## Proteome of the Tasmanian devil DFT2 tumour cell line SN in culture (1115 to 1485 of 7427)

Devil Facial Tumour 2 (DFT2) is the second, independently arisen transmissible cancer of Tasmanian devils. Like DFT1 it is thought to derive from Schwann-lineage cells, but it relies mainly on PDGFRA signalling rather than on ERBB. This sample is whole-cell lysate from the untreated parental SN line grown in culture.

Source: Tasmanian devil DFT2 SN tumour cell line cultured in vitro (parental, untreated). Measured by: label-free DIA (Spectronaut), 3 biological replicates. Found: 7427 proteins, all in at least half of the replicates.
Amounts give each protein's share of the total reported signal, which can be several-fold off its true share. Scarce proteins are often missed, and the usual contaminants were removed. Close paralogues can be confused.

| symbol | protein name | abundance (ppm) | seen in |
| --- | --- | --- | --- |
| DDX21 | RNA helicase | 110 | 3/3 |
| A0A7N4P7F2 | UBC core domain-containing protein | 110 | 3/3 |
| HSPBP1 | Nucleotide exchange factor Fes1 domain-containing protein | 110 | 3/3 |
| LMAN2L | Lectin, mannose binding 2 like | 110 | 3/3 |
| CRIP1 | LIM zinc-binding domain-containing protein | 110 | 3/3 |
| PCK2 | phosphoenolpyruvate carboxykinase (GTP) | 110 | 3/3 |
| SAP18 | Histone deacetylase complex subunit SAP18 | 110 | 3/3 |
| NDUFS2 | NADH dehydrogenase [ubiquinone] iron-sulfur protein 2, mitochondrial | 110 | 3/3 |
| VPS4B | vesicle-fusing ATPase | 110 | 3/3 |
| SNRPF | Sm protein F | 110 | 3/3 |
| COPG2 | Coatomer subunit gamma | 110 | 3/3 |
| TM9SF4 | Transmembrane 9 superfamily member | 110 | 3/3 |
| SH3GLB1 | Endophilin-B1 | 110 | 3/3 |
| TREX2 | exodeoxyribonuclease III | 110 | 3/3 |
| BUD31 | Protein BUD31 homolog | 110 | 3/3 |
| NUP93 | Nuclear pore complex protein Nup93 | 110 | 3/3 |
| AP1M1 | AP-1 complex subunit mu-1 | 110 | 3/3 |
| NANS | AFP-like domain-containing protein | 110 | 3/3 |
| GAR1 | H/ACA ribonucleoprotein complex subunit | 110 | 3/3 |
| MARS1 | Methionine--tRNA ligase, cytoplasmic | 110 | 3/3 |
| UBR4 | Ubiquitin protein ligase E3 component n-recognin 4 | 110 | 3/3 |
| POLR2E | DNA-directed RNA polymerase II subunit E | 110 | 3/3 |
| A0A7N4P5T2 | Ig-like domain-containing protein | 110 | 3/3 |
| RAVER1 | Ribonucleoprotein, PTB binding 1 | 110 | 3/3 |
| RMDN3 | Regulator of microtubule dynamics 3 | 110 | 3/3 |
| NOP56 | Nop domain-containing protein | 110 | 3/3 |
| CELF2 | CUGBP Elav-like family member 2 | 110 | 3/3 |
| CYFIP1 | Cytoplasmic FMR1-interacting protein | 110 | 3/3 |
| HSPB6 | Heat shock protein family B (small) member 6 | 110 | 3/3 |
| QDPR | Quinoid dihydropteridine reductase | 110 | 3/3 |
| UBXN1 | UBX domain protein 1 | 110 | 3/3 |
| HSPA12A | Heat shock protein family A (Hsp70) member 12A | 110 | 3/3 |
| ARHGEF1 | Rho guanine nucleotide exchange factor 1 | 110 | 3/3 |
| DNAJA2 | DnaJ heat shock protein family (Hsp40) member A2 | 110 | 3/3 |
| CPSF6 | Cleavage and polyadenylation specificity factor subunit 6 | 110 | 3/3 |
| LGALSL | Galectin | 110 | 3/3 |
| ELOVL1 | Elongation of very long chain fatty acids protein 1 | 110 | 3/3 |
| SPTLC1 | Aminotransferase class I/classII domain-containing protein | 110 | 3/3 |
| GCDH | Glutaryl-CoA dehydrogenase | 110 | 3/3 |
| FAM98B | Family with sequence similarity 98 member B | 110 | 3/3 |
| RAB5A | RAB5A, member RAS oncogene family | 110 | 3/3 |
| NPR3 | Receptor ligand binding region domain-containing protein | 110 | 3/3 |
| MRTO4 | Ribosome assembly factor mrt4 | 110 | 3/3 |
| LOC100919989 | Cytochrome c oxidase subunit 5B, mitochondrial | 110 | 3/3 |
| DCTN4 | Dynactin subunit 4 | 110 | 3/3 |
| PSMD9 | 26S proteasome non-ATPase regulatory subunit 9 | 110 | 3/3 |
| DNAJC13 | DnaJ heat shock protein family (Hsp40) member C13 | 110 | 3/3 |
| ITGAV | Integrin subunit alpha V | 110 | 3/3 |
| PPP2CA | Serine/threonine-protein phosphatase | 110 | 3/3 |
| HNRNPUL2 | Heterogeneous nuclear ribonucleoprotein U like 2 | 110 | 3/3 |
| SLC25A13 | Solute carrier family 25 member 13 | 110 | 3/3 |
| SCO1 | Synthesis of cytochrome C oxidase 1 | 110 | 3/3 |
| LOC100922817 | Solute carrier family 25 member 1 | 110 | 3/3 |
| TUBG1 | Tubulin gamma chain | 110 | 3/3 |
| DNAJC10 | DnaJ homolog subfamily C member 10 | 110 | 3/3 |
| RBP1 | Retinol binding protein 1 | 110 | 3/3 |
| LARP1 | La ribonucleoprotein 1, translational regulator | 110 | 3/3 |
| IGFBP5 | Insulin-like growth factor-binding protein 5 | 110 | 3/3 |
| SYPL1 | Synaptophysin like 1 | 110 | 3/3 |
| PMPCA | Uncharacterized protein | 100 | 3/3 |
| LAMTOR3 | Ragulator complex protein LAMTOR3 | 100 | 3/3 |
| SRRT | Arsenite-resistance protein 2 | 100 | 3/3 |
| DECR2 | Peroxisomal 2,4-dienoyl-CoA reductase [(3E)-enoyl-CoA-producing] | 100 | 3/3 |
| IPO4 | Importin 4 | 100 | 3/3 |
| SDCBP | Syndecan binding protein | 100 | 3/3 |
| SEC22B | Vesicle-trafficking protein SEC22b | 100 | 3/3 |
| GCN1 | GCN1 activator of EIF2AK4 | 100 | 3/3 |
| SEC13 | SEC13 homolog, nuclear pore and COPII coat complex component | 100 | 3/3 |
| EIF3H | Eukaryotic translation initiation factor 3 subunit H | 100 | 3/3 |
| UNK | Unk zinc finger | 100 | 3/3 |
| SCP2 | Sterol carrier protein 2 | 100 | 3/3 |
| UTRN | Utrophin | 100 | 3/3 |
| MTDH | Metadherin | 100 | 3/3 |
| EIF4G3 | Eukaryotic translation initiation factor 4 gamma 3 | 100 | 3/3 |
| AGPS | Alkylglycerone-phosphate synthase | 100 | 3/3 |
| G3VA09 | Histone H2B | 100 | 3/3 |
| SGTB | Small glutamine rich tetratricopeptide repeat co-chaperone beta | 100 | 3/3 |
| LOC100923960 | Complement C4 gamma chain | 100 | 3/3 |
| AURKA | Aurora kinase | 100 | 3/3 |
| LOC100934670 | Gasdermin-A | 100 | 3/3 |
| NCALD | Neurocalcin delta | 100 | 3/3 |
| COX5A | Cytochrome c oxidase subunit 5A, mitochondrial | 100 | 3/3 |
| LZIC | Leucine zipper and CTNNBIP1 domain containing | 100 | 3/3 |
| SEPHS1 | selenide, water dikinase | 100 | 3/3 |
| A0A7N4PU66 | LSM12 anticodon-binding domain-containing protein | 100 | 3/3 |
| DHRS1 | Dehydrogenase/reductase 1 | 100 | 3/3 |
| OTUB1 | ubiquitinyl hydrolase 1 | 100 | 3/3 |
| EMC2 | ER membrane protein complex subunit 2 | 100 | 3/3 |
| NDUFA8 | NADH dehydrogenase [ubiquinone] 1 alpha subcomplex subunit 8 | 100 | 3/3 |
| NME3 | Nucleoside diphosphate kinase | 100 | 3/3 |
| EHD1 | EH domain containing 1 | 100 | 3/3 |
| MFSD3 | Major facilitator superfamily domain containing 3 | 100 | 2/3 |
| UFC1 | Ubiquitin-fold modifier-conjugating enzyme 1 | 100 | 3/3 |
| CSK | Tyrosine-protein kinase | 100 | 3/3 |
| NMT1 | Glycylpeptide N-tetradecanoyltransferase | 100 | 3/3 |
| GTF2I | General transcription factor IIi | 100 | 3/3 |
| FADS2 | Fatty acid desaturase 2 | 100 | 3/3 |
| LOC100934242 | Ribosomal L1 domain containing 1 | 100 | 3/3 |
| AHCYL2 | Adenosylhomocysteinase like 2 | 100 | 3/3 |
| HAUS5 | HAUS augmin like complex subunit 5 | 100 | 3/3 |
| GFM1 | Elongation factor G, mitochondrial | 100 | 3/3 |
| ATXN2L | Ataxin 2 like | 100 | 3/3 |
| PSMB4 | Proteasome subunit beta | 100 | 3/3 |
| PCYOX1 | Prenylcysteine oxidase 1 | 100 | 3/3 |
| ECHS1 | Enoyl-CoA hydratase, short chain 1 | 100 | 3/3 |
| PRPF6 | Pre-mRNA-processing factor 6 | 100 | 3/3 |
| RALB | RAS like proto-oncogene B | 100 | 3/3 |
| SEC24C | SEC24 homolog C, COPII coat complex component | 100 | 3/3 |
| DDX54 | RNA helicase | 100 | 3/3 |
| DLD | Dihydrolipoyl dehydrogenase | 100 | 3/3 |
| FAM98A | Family with sequence similarity 98 member A | 100 | 3/3 |
| LOC100935198 | DnaJ heat shock protein family (Hsp40) member A1 | 100 | 3/3 |
| MSH3 | MutS homolog 3 | 100 | 3/3 |
| ANP32E | Acidic leucine-rich nuclear phosphoprotein 32 family member | 100 | 3/3 |
| RAI14 | Retinoic acid induced 14 | 100 | 3/3 |
| STARD13 | StAR related lipid transfer domain containing 13 | 100 | 3/3 |
| FNTA | Farnesyltransferase, CAAX box, alpha | 99 | 3/3 |
| NUP155 | Nucleoporin 155 | 99 | 3/3 |
| DAG1 | Dystroglycan 1 | 99 | 3/3 |
| MOGS | Mannosyl-oligosaccharide glucosidase | 99 | 3/3 |
| NFIA | Nuclear factor 1 | 99 | 3/3 |
| DDX42 | RNA helicase | 99 | 3/3 |
| BZW2 | Basic leucine zipper and W2 domains 2 | 99 | 3/3 |
| SLC27A4 | Solute carrier family 27 member 4 | 99 | 3/3 |
| PELP1 | Modulator of non-genomic activity of estrogen receptor | 99 | 3/3 |
| NID1 | Nidogen 1 | 99 | 3/3 |
| NDUFS4 | NADH dehydrogenase [ubiquinone] iron-sulfur protein 4, mitochondrial | 99 | 3/3 |
| SEC23IP | SEC23 interacting protein | 99 | 3/3 |
| PTBP3 | Polypyrimidine tract binding protein 3 | 99 | 3/3 |
| FH | Fumarate hydratase, mitochondrial | 99 | 3/3 |
| MVD | Diphosphomevalonate decarboxylase | 98 | 3/3 |
| SRSF9 | Serine and arginine rich splicing factor 9 | 98 | 3/3 |
| OGDHL | oxoglutarate dehydrogenase (succinyl-transferring) | 98 | 3/3 |
| BCAT1 | Branched-chain-amino-acid aminotransferase | 98 | 3/3 |
| TNKS1BP1 | Tankyrase 1-binding protein C-terminal domain-containing protein | 98 | 3/3 |
| ADPGK | ADP dependent glucokinase | 98 | 3/3 |
| GSK3B | [tau protein] kinase | 98 | 3/3 |
| P2RX7 | P2X purinoceptor | 98 | 3/3 |
| SUPT5H | Transcription elongation factor SPT5 | 98 | 3/3 |
| ATP5F1E | Uncharacterized protein | 98 | 3/3 |
| CMTM5 | MARVEL domain-containing protein | 98 | 3/3 |
| DDX23 | RNA helicase | 97 | 3/3 |
| MTHFD2 | methenyltetrahydrofolate cyclohydrolase | 97 | 3/3 |
| VRK1 | VRK serine/threonine kinase 1 | 97 | 3/3 |
| NDUFB9 | NADH dehydrogenase [ubiquinone] 1 beta subcomplex subunit 9 | 97 | 3/3 |
| VAMP5 | Vesicle associated membrane protein 5 | 97 | 3/3 |
| CD9 | Tetraspanin | 97 | 3/3 |
| DHX16 | RNA helicase | 97 | 3/3 |
| DCTPP1 | dCTP pyrophosphatase 1 | 97 | 3/3 |
| RCC1 | Regulator of chromosome condensation 1 | 97 | 3/3 |
| CHORDC1 | Cysteine and histidine-rich domain-containing protein 1 | 97 | 3/3 |
| UCHL1 | Ubiquitin carboxyl-terminal hydrolase | 97 | 3/3 |
| LOC100932812 | IF rod domain-containing protein | 96 | 3/3 |
| KLC4 | Kinesin light chain | 96 | 3/3 |
| CEP350 | Centrosomal protein 350 | 96 | 3/3 |
| PSMF1 | Proteasome inhibitor PI31 subunit | 96 | 3/3 |
| RANGAP1 | Ran GTPase activating protein 1 | 96 | 3/3 |
| NCSTN | Nicastrin | 96 | 3/3 |
| ADSL | Adenylosuccinate lyase | 96 | 3/3 |
| TMED9 | GOLD domain-containing protein | 96 | 3/3 |
| BOP1 | Ribosome biogenesis protein BOP1 | 95 | 3/3 |
| MCM5 | DNA replication licensing factor MCM5 | 95 | 3/3 |
| SLC12A4 | Solute carrier family 12 member 4 | 95 | 3/3 |
| UBQLN1 | Ubiquilin 1 | 95 | 3/3 |
| SRBD1 | S1 RNA binding domain 1 | 95 | 3/3 |
| GTPBP4 | Nucleolar GTP-binding protein 1 | 95 | 3/3 |
| PSMB7 | Proteasome subunit beta | 95 | 3/3 |
| SMC3 | Structural maintenance of chromosomes protein | 94 | 3/3 |
| DYNLL1 | Dynein light chain | 94 | 3/3 |
| DBNL | Drebrin like | 94 | 3/3 |
| ACIN1 | Apoptotic chromatin condensation inducer 1 | 94 | 3/3 |
| PQBP1 | WW domain-containing protein | 94 | 3/3 |
| LOC116423781 | C2H2 AKAP95-type domain-containing protein | 94 | 3/3 |
| TRMT112 | Multifunctional methyltransferase subunit TRM112-like protein | 94 | 3/3 |
| DNM3 | dynamin GTPase | 94 | 3/3 |
| AP3B1 | AP-3 complex subunit beta | 94 | 3/3 |
| SNX9 | Sorting nexin | 94 | 3/3 |
| DDX27 | RNA helicase | 94 | 3/3 |
| ACP2 | Acid phosphatase 2, lysosomal | 93 | 3/3 |
| UBA5 | Ubiquitin-like modifier-activating enzyme 5 | 93 | 3/3 |
| PPM1G | Protein phosphatase, Mg2+/Mn2+ dependent 1G | 93 | 3/3 |
| POLR2B | DNA-directed RNA polymerase subunit beta | 93 | 3/3 |
| DDX18 | ATP-dependent RNA helicase | 93 | 3/3 |
| A0A7N4PPC7 | Clathrin adaptor alpha-adaptin appendage C-terminal subdomain domain-containing protein | 93 | 3/3 |
| TIA1 | TIA1 cytotoxic granule associated RNA binding protein | 93 | 3/3 |
| LANCL1 | LanC like 1 | 93 | 3/3 |
| ATP2A3 | Calcium-transporting ATPase | 93 | 3/3 |
| GAPVD1 | GTPase activating protein and VPS9 domains 1 | 93 | 3/3 |
| CLIP2 | CAP-Gly domain containing linker protein 2 | 93 | 3/3 |
| THUMPD1 | THUMP domain containing 1 | 93 | 3/3 |
| A0A7N4V822 | CENP-V/GFA domain-containing protein | 93 | 3/3 |
| HMGN3 | High mobility group nucleosomal binding domain 3 | 93 | 3/3 |
| PSME2 | Proteasome activator subunit 2 | 93 | 3/3 |
| KIF21A | Kinesin motor domain-containing protein | 93 | 3/3 |
| LOC100919695 | EF-hand domain-containing protein | 93 | 3/3 |
| RPA3 | Replication protein A3 | 93 | 3/3 |
| NAA15 | N-alpha-acetyltransferase 15, NatA auxiliary subunit | 92 | 3/3 |
| CPSF7 | Cleavage and polyadenylation specific factor 7 | 92 | 3/3 |
| NIT2 | Nitrilase family member 2 | 92 | 3/3 |
| RELA | RELA proto-oncogene, NF-kB subunit | 92 | 3/3 |
| MTAP | S-methyl-5'-thioadenosine phosphorylase | 92 | 3/3 |
| IPO9 | Importin 9 | 92 | 3/3 |
| PSPH | phosphoserine phosphatase | 92 | 3/3 |
| NRDC | Nardilysin convertase | 92 | 3/3 |
| RRP12 | Ribosomal RNA processing 12 homolog | 91 | 3/3 |
| RAP1A | small monomeric GTPase | 91 | 3/3 |
| MMP2 | Matrix metallopeptidase 2 | 91 | 3/3 |
| LOC100922757 | Centromere protein U | 91 | 3/3 |
| ACOX1 | Acyl-coenzyme A oxidase | 91 | 3/3 |
| GNS | N-acetylglucosamine-6-sulfatase | 91 | 3/3 |
| CUTA | CutA divalent cation tolerance homolog | 91 | 3/3 |
| SNRNP40 | Small nuclear ribonucleoprotein U5 subunit 40 | 91 | 3/3 |
| PRPF40A | Pre-mRNA processing factor 40 homolog A | 91 | 3/3 |
| CPOX | coproporphyrinogen oxidase | 91 | 3/3 |
| POLR2C | RNA polymerase II subunit C | 91 | 3/3 |
| ARHGEF6 | Rac/Cdc42 guanine nucleotide exchange factor 6 | 91 | 3/3 |
| CDV3 | CDV3 homolog | 91 | 3/3 |
| NCLN | BOS complex subunit NCLN | 90 | 3/3 |
| ALG12 | Mannosyltransferase | 90 | 3/3 |
| ACO1 | Aconitase 1 | 90 | 3/3 |
| NDUFB4 | NADH dehydrogenase [ubiquinone] 1 beta subcomplex subunit 4 | 90 | 3/3 |
| LRCH1 | Leucine rich repeats and calponin homology domain containing 1 | 90 | 3/3 |
| REXO2 | RNA exonuclease 2 | 90 | 3/3 |
| TMED2 | Transmembrane p24 trafficking protein 2 | 90 | 3/3 |
| SAMHD1 | Deoxynucleoside triphosphate triphosphohydrolase SAMHD1 | 90 | 3/3 |
| NUCB2 | EF-hand domain-containing protein | 90 | 3/3 |
| FAM98C | Family with sequence similarity 98 member C | 90 | 3/3 |
| EXOSC8 | Exosome component 8 | 89 | 3/3 |
| AIMP2 | Aminoacyl tRNA synthase complex-interacting multifunctional protein 2 | 89 | 3/3 |
| LPCAT3 | Lysophosphatidylcholine acyltransferase 3 | 89 | 3/3 |
| SNX6 | Sorting nexin | 89 | 3/3 |
| ATP8 | ATP synthase protein 8 | 89 | 3/3 |
| TRA2A | Transformer 2 alpha homolog | 89 | 3/3 |
| PEF1 | EF-hand domain-containing protein | 89 | 3/3 |
| SNW1 | SNW domain-containing protein 1 | 89 | 3/3 |
| PDCD11 | Programmed cell death 11 | 89 | 3/3 |
| MACROH2A2 | Core histone macro-H2A | 89 | 3/3 |
| USP9X | ubiquitinyl hydrolase 1 | 89 | 3/3 |
| RAB21 | Ras-related protein Rab-21 | 89 | 3/3 |
| B4GAT1 | Beta-1,4-glucuronyltransferase 1 | 89 | 3/3 |
| WASF2 | Wiskott-Aldrich syndrome protein family member | 89 | 3/3 |
| APP | Amyloid-beta A4 protein | 89 | 3/3 |
| SMC2 | Structural maintenance of chromosomes protein | 89 | 3/3 |
| PABPC4 | Polyadenylate-binding protein | 88 | 3/3 |
| GUSB | Beta-glucuronidase | 88 | 3/3 |
| TMX3 | Thioredoxin related transmembrane protein 3 | 88 | 3/3 |
| SRP14 | Signal recognition particle 14 kDa protein | 88 | 3/3 |
| MOB4 | MOB family member 4, phocein | 88 | 3/3 |
| GNB4 | G protein subunit beta 4 | 88 | 3/3 |
| EPN2 | Epsin 2 | 88 | 3/3 |
| INPP5K | phosphoinositide 5-phosphatase | 88 | 3/3 |
| PTPRA | Receptor-type tyrosine-protein phosphatase alpha | 88 | 3/3 |
| KRAS | KRAS proto-oncogene, GTPase | 88 | 3/3 |
| EHD3 | EH domain containing 3 | 88 | 3/3 |
| CDIPT | CDP-diacylglycerol--inositol 3-phosphatidyltransferase | 88 | 3/3 |
| ETFDH | Electron transfer flavoprotein-ubiquinone oxidoreductase | 88 | 3/3 |
| PTRH2 | aminoacyl-tRNA hydrolase | 88 | 3/3 |
| FARP1 | FERM, ARH/RhoGEF and pleckstrin domain protein 1 | 88 | 3/3 |
| USP7 | Ubiquitin carboxyl-terminal hydrolase 7 | 88 | 3/3 |
| PYGM | Alpha-1,4 glucan phosphorylase | 88 | 3/3 |
| CDC5L | Cell division cycle 5 like | 88 | 3/3 |
| CFAP20 | Cilia and flagella associated protein 20 | 88 | 3/3 |
| G3WSQ4 | Uncharacterized protein | 88 | 3/3 |
| NEK9 | NIMA related kinase 9 | 88 | 3/3 |
| APPL2 | Adaptor protein, phosphotyrosine interacting with PH domain and leucine zipper 2 | 88 | 3/3 |
| ACOT9 | Acyl-CoA thioesterase 9 | 87 | 3/3 |
| SEPTIN10 | Septin | 87 | 3/3 |
| ME2 | Malic enzyme 2 | 87 | 3/3 |
| HK1 | hexokinase | 87 | 3/3 |
| MFGE8 | Milk fat globule-EGF factor 8 protein | 87 | 3/3 |
| COPS2 | COP9 signalosome subunit 2 | 87 | 3/3 |
| PGM3 | Phosphoacetylglucosamine mutase | 87 | 3/3 |
| MAP2K1 | Mitogen-activated protein kinase kinase 1 | 87 | 3/3 |
| SAR1A | Secretion associated Ras related GTPase 1A | 87 | 3/3 |
| ZEB1 | Zinc finger E-box binding homeobox 1 | 86 | 2/3 |
| TSFM | Elongation factor Ts, mitochondrial | 86 | 3/3 |
| UGP2 | UTP--glucose-1-phosphate uridylyltransferase | 86 | 3/3 |
| TINAGL1 | Peptidase C1A papain C-terminal domain-containing protein | 86 | 3/3 |
| PRPS2 | ribose-phosphate diphosphokinase | 86 | 3/3 |
| UCHL3 | Ubiquitin carboxyl-terminal hydrolase | 86 | 3/3 |
| MAGT1 | Magnesium transporter 1 | 86 | 3/3 |
| MSH6 | DNA mismatch repair protein | 86 | 3/3 |
| NIBAN1 | Niban apoptosis regulator 1 | 86 | 3/3 |
| CAPN1 | Calpain 1 | 86 | 3/3 |
| PLD3 | Phospholipase D family member 3 | 86 | 3/3 |
| NDUFA10 | NADH dehydrogenase [ubiquinone] 1 alpha subcomplex subunit 10, mitochondrial | 86 | 3/3 |
| RPS4X | 40S ribosomal protein S4 | 86 | 3/3 |
| PLBD2 | Phospholipase B-like | 85 | 3/3 |
| CHMP3 | Charged multivesicular body protein 3 | 85 | 3/3 |
| LOC116423786 | GB1/RHD3-type G domain-containing protein | 85 | 3/3 |
| NUP35 | Nucleoporin NUP53 | 85 | 3/3 |
| KLHDC3 | Kelch domain containing 3 | 85 | 3/3 |
| PURA | Purine rich element binding protein A | 85 | 3/3 |
| CREB1 | cAMP responsive element binding protein 1 | 85 | 3/3 |
| KLC2 | Kinesin light chain | 85 | 3/3 |
| RBM12 | RNA binding motif protein 12 | 85 | 3/3 |
| SUGCT | Succinyl-CoA:glutarate-CoA transferase | 85 | 3/3 |
| STAU1 | Staufen double-stranded RNA binding protein 1 | 85 | 3/3 |
| ECHDC2 | Enoyl-CoA hydratase domain containing 2 | 84 | 3/3 |
| ZNF207 | Zinc finger protein 207 | 84 | 3/3 |
| COLGALT1 | Collagen beta(1-O)galactosyltransferase 1 | 84 | 3/3 |
| SLC25A12 | Solute carrier family 25 member 12 | 84 | 3/3 |
| NUCKS1 | Nuclear casein kinase and cyclin dependent kinase substrate 1 | 84 | 3/3 |
| BRIX1 | Ribosome biogenesis protein BRX1 homolog | 84 | 3/3 |
| CADM1 | Cell adhesion molecule 1 | 84 | 3/3 |
| FAF2 | Fas associated factor family member 2 | 84 | 3/3 |
| ATG13 | Autophagy-related protein 13 | 84 | 3/3 |
| ABCD3 | ATP binding cassette subfamily D member 3 | 84 | 3/3 |
| EXOSC4 | Exosome component 4 | 83 | 3/3 |
| RRM2 | Ribonucleotide reductase regulatory subunit M2 | 83 | 3/3 |
| KRT8 | Keratin 8 | 83 | 3/3 |
| SPAG9 | Sperm associated antigen 9 | 83 | 3/3 |
| ATP6V0A1 | V-type proton ATPase subunit a | 83 | 3/3 |
| FBXO7 | F-box protein 7 | 83 | 3/3 |
| CCAR1 | Cell division cycle and apoptosis regulator 1 | 83 | 3/3 |
| LOC100934323 | DNA (cytosine-5)-methyltransferase | 83 | 3/3 |
| TSPO | Translocator protein | 83 | 3/3 |
| ME1 | Malic enzyme | 83 | 3/3 |
| DNAJC3 | DnaJ heat shock protein family (Hsp40) member C3 | 83 | 3/3 |
| TNIK | TRAF2 and NCK interacting kinase | 83 | 3/3 |
| ZC3H15 | Zinc finger CCCH domain-containing protein 15 | 82 | 3/3 |
| ANKFY1 | Ankyrin repeat and FYVE domain containing 1 | 82 | 3/3 |
| UPF2 | UPF2 regulator of nonsense mediated mRNA decay | 82 | 3/3 |
| COPS7A | COP9 signalosome subunit 7A | 82 | 3/3 |
| CD44 | CD44 antigen | 82 | 3/3 |
| PPME1 | Protein phosphatase methylesterase 1 | 82 | 3/3 |
| MSRA | peptide-methionine (S)-S-oxide reductase | 82 | 3/3 |
| SELENOF | Selenoprotein F | 82 | 3/3 |
| NUDCD2 | NudC domain containing 2 | 82 | 3/3 |
| NMNAT1 | Nicotinamide-nucleotide adenylyltransferase | 82 | 3/3 |
| SMC4 | Structural maintenance of chromosomes protein | 82 | 3/3 |
| PDS5B | PDS5 cohesin associated factor B | 82 | 3/3 |
| USP10 | Ubiquitin carboxyl-terminal hydrolase | 82 | 3/3 |
| EIF3I | Eukaryotic translation initiation factor 3 subunit I | 82 | 3/3 |
| LOC100925572 | Lysine--tRNA ligase | 82 | 3/3 |
| TJP2 | Tight junction protein ZO-2 | 82 | 3/3 |
| CRKL | CRK like proto-oncogene, adaptor protein | 81 | 3/3 |
| CAPN5 | Calpain 5 | 81 | 3/3 |
| SRP72 | Signal recognition particle subunit SRP72 | 81 | 3/3 |
| LOC100920855 | SUI1 domain-containing protein | 81 | 3/3 |
| FKBP10 | peptidylprolyl isomerase | 81 | 3/3 |
| NCKAP1 | NCK associated protein 1 | 81 | 3/3 |
| SNX1 | Sorting nexin 1 | 81 | 3/3 |
| NUP98 | Nuclear pore complex protein Nup98-Nup96 | 81 | 3/3 |
| VPS45 | Vacuolar protein sorting 45 homolog | 81 | 3/3 |
| PDCD5 | Programmed cell death 5 | 81 | 3/3 |
| LYPLA1 | palmitoyl-protein hydrolase | 81 | 3/3 |
| DHCR7 | 7-dehydrocholesterol reductase | 81 | 3/3 |
| GGA3 | Golgi associated, gamma adaptin ear containing, ARF binding protein 3 | 81 | 3/3 |
| FLII | FLII actin remodeling protein | 81 | 3/3 |
| CLINT1 | Clathrin interactor 1 | 81 | 3/3 |
| THOC1 | Death domain-containing protein | 81 | 3/3 |
| TNPO2 | Transportin 2 | 81 | 3/3 |
| SLIRP | SRA stem-loop interacting RNA binding protein | 81 | 3/3 |
| PTK2 | non-specific protein-tyrosine kinase | 81 | 3/3 |
| HAT1 | Histone acetyltransferase type B catalytic subunit | 80 | 3/3 |
| DPH5 | diphthine methyl ester synthase | 80 | 3/3 |
| VAMP3 | V-SNARE coiled-coil homology domain-containing protein | 80 | 3/3 |
| MARVELD1 | MARVEL domain containing 1 | 80 | 3/3 |
| SRP68 | Signal recognition particle subunit SRP68 | 80 | 3/3 |
| ARPC1A | Actin-related protein 2/3 complex subunit | 80 | 3/3 |
| ABCF2 | ATP binding cassette subfamily F member 2 | 80 | 3/3 |
| PTPN1 | Tyrosine-protein phosphatase non-receptor type | 80 | 3/3 |
| PPP1R8 | Protein phosphatase 1 regulatory subunit 8 | 80 | 3/3 |
| SUCLA2 | Succinate--CoA ligase | 80 | 3/3 |
| ABCB11 | ATP binding cassette subfamily B member 11 | 80 | 3/3 |
| DPF2 | Double PHD fingers 2 | 80 | 3/3 |
| SMARCA4 | SWI/SNF related, matrix associated, actin dependent regulator of chromatin, subfamily a, member 4 | 80 | 3/3 |
| TMEM9B | TMEM9 domain family member B | 80 | 3/3 |
| FKBP5 | peptidylprolyl isomerase | 80 | 3/3 |
| APOOL | MICOS complex subunit | 79 | 3/3 |